## Rac serine-threonine kinase (TCDM_01526), Trypanosoma cruzi [V5DQT5]

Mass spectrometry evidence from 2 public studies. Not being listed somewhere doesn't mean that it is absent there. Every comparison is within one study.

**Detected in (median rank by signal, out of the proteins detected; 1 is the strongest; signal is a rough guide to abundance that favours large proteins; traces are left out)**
cultured cells [no. 1500 of 3400 (2 studies, 1400 to 1500)]
cultured cells (Trypanosoma cruzi with Rattus norvegicus) [no. 1600 of 3100 (1 study)]

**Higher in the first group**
Trypanosoma cruzi Sylvio X10 metacyclic trypomastigotes purified from culture vs Trypanosoma cruzi Sylvio X10 epimastigotes from axenic culture; metacyclic trypomastigotes vs epimastigotes: 1.3x (n=4)